## Homo sapiens Eukaryotic translation initiation factor 5A-1 (EIF5A) (entries 1 to 287 of 861)

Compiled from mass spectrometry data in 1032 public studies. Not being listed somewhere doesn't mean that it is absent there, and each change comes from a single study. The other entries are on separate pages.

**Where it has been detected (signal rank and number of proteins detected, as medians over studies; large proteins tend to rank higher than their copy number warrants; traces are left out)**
SEM cells; #25 of 8100 (1 study)
Merkel cell carcinoma xenograft tumor (Homo sapiens with Mus musculus); #30 of 11000 (1 study)
SQ20B cells; #21 of 3200 (1 study)
OV81.2 cells; #32 of 7200 (1 study)
cultured adipocytes; #34 of 6000 (1 study)
lymphoma cell lines; #43 of 9100 (1 study)
LPS141 cells; #40 of 6600 (1 study)
SK-MEL-2 cells; #41 of 6600 (1 study)
NCI-H2030 cells; #42 of 6200 (1 study)
JSQ-3 cells; #31 of 3300 (1 study)
hESC-derived organoids; #49 of 7200 (1 study)
synovial fibroblasts; #28 of 2200 (1 study)
AMO-1 cells; #50 of 5300 (1 study)
EBC-1 cells; #60 of 7100 (1 study)
MelJuSo cells; #59 of 6700 (1 study)
T24 cells; #56 of 5700 (3 studies, 36 to 540)
HEL cells; #57 of 5500 (1 study)
OSU-CLL cells; #24 of 840 (1 study)
HGEK-16 gingival keratinocytes (Homo sapiens with Aggregatibacter aphrophilus with Aggregatibacter actinomycetemcomitans); #48 of 3300 (1 study)
HT-29 cells; #76 of 8300 (4 studies, 45 to 320)
HGEK-16 gingival keratinocytes (Homo sapiens with Aggregatibacter aphrophilus); #50 of 3300 (1 study)
mobilized peripheral blood CD34+ cells; #80 of 8300 (1 study)
NCI-H1650 cells; #51 of 3300 (1 study)
T-ALL cells; #84 of 7500 (1 study)
ACH-3P cells; #50 of 2600 (1 study)
coronary artery endothelial cells; #68 of 4700 (3 studies, 67 to 310)
AGS cells; #73 of 5300 (3 studies, 67 to 130)
HEK293T cells; #80 of 6000 (30 studies, middle half 34 to 140)
colon cancer cells; #81 of 6100 (1 study)
H460 cells; #84 of 6500 (1 study)
leukemic stem/progenitor cells; #92 of 7800 (1 study)
DU145 cells; #83 of 6200 (2 studies, 48 to 120)
iPSC-derived astrocytes (Homo sapiens with JC polyomavirus); #93 of 7600 (1 study)
MFM223 and MDA-MB-231 cells; #91 of 6900 (1 study)
HGEK-16 gingival keratinocytes (Homo sapiens with Aggregatibacter actinomycetemcomitans); #63 of 3300 (1 study)
SW620 cells; #91 of 6500 (5 studies, 55 to 330)
HPAF-II cells; #79 of 4900 (1 study)
OVCAR-8 cells; #88 of 6000 (1 study)
EGI-1 cells; #90 of 5800 (1 study)
A2780 cells; #100 of 7300 (3 studies, 68 to 140)
pluripotent stem cells; #91 of 5600 (1 study)
HEK293 cells; #94 of 6000 (23 studies, middle half 71 to 250)
NLF cells; #73 of 3600 (1 study)
bone marrow plasma cells; #77 of 3900 (1 study)
stem cell-derived islets; #85 of 4700 (1 study)
K562 cells; #100 of 6500 (18 studies, middle half 54 to 180)
HGEK-16 gingival keratinocytes; #70 of 3100 (1 study)
MEL202 R625G-DEG cells; #110 of 7900 (1 study)
MV4-11 cells; #120 of 8100 (2 studies, 69 to 160)
HMC3 cells; #120 of 8100 (2 studies, 62 to 170)
MCF10A cells; #100 of 6000 (8 studies, middle half 58 to 170)
THP-1 cells (Homo sapiens with Mycobacterium marinum); #73 of 3100 (1 study)
HCT-15 cells; #100 of 5900 (2 studies, 17 to 190)
RKO cells; #96 of 5200 (3 studies, 82 to 310)
A375 cells; #100 of 6100 (9 studies, middle half 81 to 170)
MDA-MB-231-LM2 cells; #100 of 5600 (1 study)
Hep3B2.1-7 cells; #110 of 6600 (1 study)
articular chondrocytes; #120 of 7200 (1 study)
aortic smooth muscle cells; #100 of 5300 (1 study)
NBL-S cells; #87 of 3900 (1 study)
RPE1 cells; #77 of 3000 (3 studies, 63 to 390)
SK-BR-3 cells; #110 of 5700 (2 studies, 52 to 160)
ES-2 cells; #98 of 4800 (1 study)
LS174T cells; #110 of 6000 (1 study)
Jurkat cells; #110 of 5400 (10 studies, middle half 44 to 150)
WM-266-4 cells; #72 of 2500 (1 study)
head and neck squamous cell carcinoma tumor; #140 of 9200 (1 study)
SW480 cells; #120 of 6700 (6 studies, 45 to 930)
OECM-1 cells; #120 of 6700 (1 study)
umbilical vein endothelial cells; #110 of 5900 (3 studies, 40 to 230)
LX-2 cells; #130 of 7300 (2 studies)
SUIT-2.028 cells; #64 of 1700 (1 study)
WM239A cells; #130 of 7200 (1 study)
UM-UC-3 cells; #100 of 4100 (2 studies, 29 to 170)
BE(2)-C cells; #120 of 5400 (2 studies, 66 to 160)
IMR-90 cells; #140 of 7500 (1 study)
colon organoids; #140 of 7500 (1 study)
kidney tubular epithelial cells; #160 of 9200 (1 study)
HCC827 cells; #110 of 4500 (2 studies, 100 to 120)
SNU-423 cells; #140 of 6600 (1 study)
trophectoderm-like cells; #160 of 8600 (1 study)
RPMI-8226 cells; #110 of 4500 (2 studies, 100 to 120)
A549 cells (Homo sapiens with Human adenovirus C serotype 5); #130 of 5600 (1 study)
mature monocyte-derived dendritic cells (Homo sapiens with human herpesvirus 1); #100 of 3800 (1 study)
Caki-1 cells; #81 of 2200 (1 study)
22Rv1 cells; #110 of 4200 (6 studies, 27 to 330)
Ramos cells; #130 of 5500 (4 studies, 110 to 280)
BJ-5ta cells; #140 of 6400 (1 study)
bone marrow; #110 of 3800 (2 studies)
QBI-293 cells; #150 of 7000 (1 study)
PANC-1 cells; #140 of 5900 (6 studies, 49 to 400)
HaCaT cells; #71 of 1600 (5 studies, 69 to 490)
HCT116 cells; #150 of 6700 (15 studies, middle half 100 to 370)
Huh1 cells; #140 of 5900 (2 studies, 22 to 260)
lung tumor; #150 of 6600 (3 studies, 140 to 620)
MDA-MB-231 cells; #140 of 5700 (21 studies, middle half 97 to 490)
BeWo b30 cells; #120 of 4000 (1 study)
mature monocyte-derived dendritic cells; #120 of 3800 (1 study)
pancreatic cancer cells; #150 of 6300 (3 studies, 92 to 990)
HPNE cells; #98 of 2600 (2 studies, 63 to 130)
IGROV1 cells; #140 of 5200 (1 study)
SH-SY5Y cells; #170 of 7300 (12 studies, middle half 66 to 250)
LN-229 cells; #110 of 2900 (1 study)
293T cells; #170 of 7600 (1 study)
monocyte-derived mature dendritic cells (Homo sapiens with Human alphaherpesvirus 1); #130 of 3900 (1 study)
monocyte-derived mature dendritic cells; #130 of 3900 (1 study)
ChiPS4 cells; #130 of 3900 (1 study)
293T cells (Homo sapiens with Severe acute respiratory syndrome coronavirus 2); #180 of 7600 (1 study)
A549 cells (Homo sapiens with Influenza A virus); #190 of 8600 (3 studies, 88 to 210)
pelvis bone marrow; #150 of 5500 (1 study)
OPM-2 cells; #180 of 8100 (1 study)
monocyte-derived mature dendritic cells (Homo sapiens with Human alphaherpesvirus 2); #130 of 3900 (1 study)
A549 cells; #170 of 6700 (20 studies, middle half 84 to 230)
JHOC-5 cells; #170 of 6900 (2 studies, 130 to 220)
SNU-387 cells; #170 of 6300 (2 studies, 120 to 210)
A375R cells; #160 of 5600 (1 study)
vertebra; #160 of 5700 (1 study)
mature monocyte-derived dendritic cells (Homo sapiens with human herpesvirus 2); #130 of 3800 (1 study)
intrahepatic cholangiocarcinoma cell lines; #110 of 2700 (1 study)
BT-549 cells; #170 of 5900 (4 studies, 52 to 640)
SCC61 cells; #120 of 3300 (1 study)
coronary artery smooth muscle cells; #130 of 3600 (2 studies, 130 to 140)
PC-3 cells; #140 of 3900 (7 studies, 51 to 1200)
type 2 skeletal muscle fibers; #97 of 1900 (1 study)
C-28/I2 cells; #140 of 3800 (1 study)
iPSC-derived podocytes; #130 of 3400 (1 study)
keratinocytes; #150 of 4400 (2 studies, 130 to 160)
pancreatic duct-like organoids; #160 of 5200 (2 studies, 80 to 240)
low-grade serous ovarian carcinoma cell lines; #170 of 5500 (1 study)
thrombus; #110 of 2300 (1 study)
induced pluripotent stem cells; #200 of 7300 (13 studies, middle half 120 to 280)
WM989-A6-G3 cells; #39 of 280 (1 study)
HepG2 cells; #190 of 6700 (15 studies, middle half 120 to 440)
BxPC-3 cells; #140 of 3300 (3 studies, 140 to 160)
choroid plexus organoids; #190 of 6300 (1 study)
SW480 and SW620 cells; #140 of 3700 (1 study)
KURAMOCHI cells; #170 of 5100 (1 study)
BT-20 cells; #220 of 8100 (1 study)
OKF6/TERT1 cells; #160 of 4100 (1 study)
SUM159PT cells; #200 of 6400 (3 studies, 160 to 510)
DLD-1 cells; #200 of 6600 (5 studies, 37 to 1100)
subcutaneous adipose tissue; #170 of 4800 (2 studies, 86 to 260)
pheochromocytoma cells; #150 of 3600 (1 study)
Patu-T cells; #130 of 2800 (1 study)
LGG275 astrocytoma cells; #180 of 5300 (1 study)
Capan-2 cells; #180 of 4900 (1 study)
AC16 cells; #200 of 6500 (2 studies, 64 to 340)
tumor interstitial fluid; #120 of 2200 (1 study)
blood; #150 of 3400 (1 study)
ovarian tumor; #240 of 8900 (1 study)
CD4+CCR6+ T cells; #180 of 5000 (1 study)
MCF-7 cells; #190 of 5200 (20 studies, middle half 120 to 340)
pelvis; #190 of 5400 (1 study)
pancreatic cancer cell lines; #160 of 3500 (1 study)
astrocytes (Homo sapiens with Severe acute respiratory syndrome coronavirus 2); #200 of 5600 (1 study)
CD4+ CAR-T cells; #190 of 5100 (1 study)
MIA PaCa-2 cells; #190 of 5000 (6 studies, 60 to 300)
LP-1 cells; #240 of 8100 (1 study)
myotubes; #190 of 4800 (1 study)
dermal fibroblasts; #210 of 5800 (7 studies, 120 to 710)
BT-474 cells; #210 of 5800 (4 studies, 81 to 380)
CHLA-266 cells; #140 of 2700 (1 study)
T47D cells; #200 of 5200 (6 studies, 110 to 390)
pancreatic stellate cells; #180 of 4200 (1 study)
oral squamous cell carcinoma; #190 of 4600 (1 study)
bladder cancer cell lines; #190 of 4900 (1 study)
Hs 578T cells; #210 of 5600 (2 studies, 170 to 250)
Burkitt lymphoma tumor; #200 of 4900 (1 study)
H1299 cells; #240 of 7300 (3 studies, 37 to 270)
HMy2.C1R cells; #250 of 7700 (1 study)
intestinal organoid monolayers (Homo sapiens with microbial community); #220 of 6300 (1 study)
SGBS preadipocytes; #140 of 2600 (1 study)
MDA-MB-468 cells; #230 of 6700 (3 studies, 190 to 680)
LUHMES cells; #200 of 4700 (2 studies, 190 to 200)
U2OS cells; #240 of 7000 (8 studies, middle half 190 to 790)
meibomian gland carcinoma cells; #180 of 3800 (1 study)
OVCAR-3 cells; #270 of 8700 (2 studies, 61 to 490)
exocrine pancreas; #220 of 5800 (2 studies, 100 to 350)
olfactory neuroepithelial cells; #160 of 2900 (1 study)
MSTO-211H spheroids; #57 of 360 (1 study)
embryonic stem cells; #250 of 6900 (3 studies, 150 to 470)
cardiac fibroblasts; #190 of 3900 (1 study)
epidermis of skin equivalent; #180 of 3700 (1 study)
VL-17A cells; #240 of 6100 (1 study)
embryo; #110 of 1200 (1 study)
KBM-7 cells; #270 of 7500 (1 study)
brain microvascular endothelial cells; #220 of 4900 (5 studies, 120 to 230)
prostate tumor xenograft; #120 of 1500 (1 study)
U-87 MG cells; #230 of 5400 (2 studies, 120 to 340)
vertebra bone marrow; #230 of 5400 (1 study)
colorectal tumor; #280 of 8000 (2 studies, 250 to 310)
HEK293 Flp-In cells; #290 of 8400 (1 study)
DKFZ-BT40 cells; #240 of 5600 (1 study)
hTERT RPE-1 cells; #280 of 7800 (2 studies, 73 to 490)
iPSC-derived macrophages; #230 of 5300 (3 studies, 200 to 350)
MM.1S cells; #240 of 5400 (3 studies, 79 to 300)
colorectal cancer organoids; #220 of 4600 (4 studies, 75 to 440)
stratum corneum; #190 of 3500 (1 study)
trophoblast stem cells; #220 of 4400 (1 study)
astrocytes (Homo sapiens with Human immunodeficiency virus 1 with Severe acute respiratory syndrome coronavirus 2); #250 of 5600 (1 study)
EA.hy926 cells; #300 of 7900 (2 studies, 54 to 540)
cardiac microtissue; #190 of 3300 (1 study)
HEK293T cells (Homo sapiens with Human immunodeficiency virus 2); #97 of 820 (1 study)
H292 cells; #140 of 1700 (1 study)
OV231 cells; #290 of 7200 (1 study)
dermal microvascular endothelial cells; #280 of 6700 (2 studies, 170 to 390)
tumor pericytes; #260 of 5600 (1 study)
SeAx cells; #200 of 3500 (1 study)
metastatic pancreatic ductal adenocarcinoma tumor; #290 of 7000 (1 study)
THP-1 cells; #270 of 6000 (9 studies, middle half 120 to 520)
brain organoids (Homo sapiens with Oropouche virus); #250 of 5200 (1 study)
Huh7 cells (Homo sapiens with MERS coronavirus); #290 of 6900 (1 study)
colon goblet cells; #290 of 6800 (1 study)
HCCLM3 cells; #270 of 5800 (1 study)
medulloblastoma tumor; #320 of 8300 (1 study)
prostate cancer cells; #320 of 8400 (2 studies, 110 to 540)
WI-38 cells; #180 of 2500 (1 study)
Huh7 cells; #300 of 7000 (12 studies, middle half 180 to 470)
mammary xenograft tumor (Homo sapiens with Mus musculus); #320 of 8100 (1 study)
SW1463 cells; #330 of 8600 (1 study)
HFFF-TERT fibroblasts (Homo sapiens with human cytomegalovirus); #270 of 5800 (1 study)
Caco-2 cells (Homo sapiens with Severe acute respiratory syndrome coronavirus 2); #260 of 5200 (3 studies, 160 to 430)
T-REx-293 cells; #340 of 8900 (1 study)
H441 cells; #320 of 7600 (3 studies, 140 to 520)
stem cell-derived cardiomyocyte aggregates; #230 of 4000 (1 study)
THP-1 macrophages; #260 of 4900 (7 studies, 120 to 720)
transplanted colon organoids; #250 of 4700 (1 study)
iPSC-derived cardiomyocytes; #250 of 4700 (6 studies, 120 to 790)
neural progenitor cells; #230 of 3900 (4 studies, 96 to 300)
NALM-6 cells; #340 of 8100 (1 study)
monocytes; #190 of 2600 (2 studies, 140 to 240)
LNCaP-abl cells; #160 of 1900 (1 study)
HD-MB03 cells; #250 of 4300 (2 studies, 180 to 310)
DKFZ-BT66 cells; #290 of 5700 (1 study)
HK-2 cells; #260 of 4600 (2 studies, 200 to 320)
mural thrombus; #160 of 1700 (1 study)
HAP1 cells; #320 of 7100 (7 studies, 57 to 2100)
LM2 cells; #330 of 7400 (1 study)
type 1 skeletal muscle fibers; #170 of 1900 (1 study)
NCM460 cells; #140 of 1300 (1 study)
iPSC-derived endothelial cells; #320 of 6700 (1 study)
SNU-C5 cells (Homo sapiens with Escherichia coli); #380 of 9100 (1 study)
glioblastoma cells; #270 of 4800 (4 studies, 230 to 780)
cartilage chondrocytes; #220 of 3100 (1 study)
cerebral organoids; #330 of 6800 (3 studies, 300 to 420)
exocrine pancreas parenchyma; #200 of 2500 (1 study)
neuroblastoma cells; #110 of 800 (1 study)
OVSAHO cells; #290 of 5000 (1 study)
CD4+ T cells; #360 of 7700 (3 studies, 280 to 1300)
SK-MEL-28 cells; #350 of 7000 (2 studies, 200 to 490)
iPS cells; #240 of 3400 (5 studies, 18 to 320)
interventricular septum; #310 of 5400 (1 study)
DAOY cells; #320 of 5900 (2 studies, 46 to 600)
HCA2 fibroblasts; #190 of 2000 (1 study)
neural stem cells; #380 of 8400 (2 studies, 210 to 560)
OCI cells; #220 of 2900 (1 study)
infrarenal aorta; #200 of 2300 (1 study)
peripheral blood mononuclear cells; #260 of 3700 (2 studies, 180 to 340)
CD8+ T cells; #210 of 2500 (2 studies, 210 to 220)
brainstem organoids; #240 of 3000 (1 study)
mesangial cells; #360 of 6800 (1 study)
T2 cells; #300 of 4700 (1 study)
LNCaP cells; #300 of 5000 (6 studies, 150 to 2500)
T cells; #260 of 3500 (6 studies, 47 to 490)
iPSC-derived cardiomyocyte differentiation culture; #290 of 4400 (1 study)
medulloblastoma; #390 of 7700 (2 studies, 300 to 470)
HUVEC; #350 of 6300 (4 studies, 58 to 430)
blood platelets; #230 of 2600 (4 studies, 100 to 670)
Calu-3 cells (Homo sapiens with Severe acute respiratory syndrome coronavirus 2); #390 of 7400 (4 studies, 180 to 620)
epidermis; #190 of 1800 (2 studies, 170 to 220)
CaOV3 cells; #320 of 5000 (1 study)
Caco-2 cells; #380 of 6800 (3 studies, 150 to 470)
glioblastoma tumor; #260 of 3100 (1 study)
iPSC-derived midbrain dopaminergic neurons; #380 of 6800 (2 studies, 280 to 470)
tear fluid; #240 of 2700 (6 studies, 120 to 450)
jejunum; #60 of 160 (1 study)
cholangiocytes; #400 of 7500 (1 study)
urinary bladder; #320 of 4600 (1 study)
KM12C cells; #390 of 6800 (1 study)
NB1 cells; #430 of 8300 (2 studies, 38 to 830)
neutrophils; #250 of 2700 (2 studies, 230 to 260)
kidney organoids; #280 of 3500 (1 study)
BJ fibroblasts; #240 of 2500 (1 study)
ocular surface; #200 of 1600 (1 study)
maternal-fetal contact region; #170 of 1200 (1 study)
fibroblasts; #400 of 6800 (5 studies, 210 to 720)
HepaRG cells; #230 of 2200 (1 study)